bioD – ATP-dependent dethiobiotin synthetase BioD (EC 6.3.3.3) (DTB synthetase) (DTBS) (Dethiobiotin synthase) in Bacteroides thetaiotaomicron [Q8A7S8]

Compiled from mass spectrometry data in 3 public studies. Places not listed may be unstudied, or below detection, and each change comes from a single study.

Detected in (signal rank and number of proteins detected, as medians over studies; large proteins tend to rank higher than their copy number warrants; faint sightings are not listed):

• cultured cells (Bacteroides thetaiotaomicron with Agathobacter rectalis); #240 of 2000 (1 study)
• cultured cells; #760 of 1900 (2 studies, 260 to 1300)

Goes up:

• Bacteroides thetaiotaomicron VPI-5482 cultures in minimal medium | egg-white protein vs glucose as sole carbon source | 5.7-fold (n=3)
• Bacteroides thetaiotaomicron VPI-5482 cultures in minimal medium | mucin vs glucose as sole carbon source | 6.3-fold (n=3)
• Bacteroides thetaiotaomicron VPI-5482 cultures in minimal medium | soy protein vs glucose as sole carbon source | 7.2-fold (n=3)
• Bacteroides thetaiotaomicron VPI-5482 cultures in minimal medium | yeast protein vs glucose as sole carbon source | 11-fold (n=3)
• whole cells of Bacteroides thetaiotaomicron VPI-5482 | ppGpp0 in rokA deletion vs rokA deletion alone | 1.8-fold (n=5)

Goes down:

• Bacteroides thetaiotaomicron VPI-5482 cultures in minimal medium | egg-white protein vs yeast protein as sole carbon source | 1.9-fold (n=4)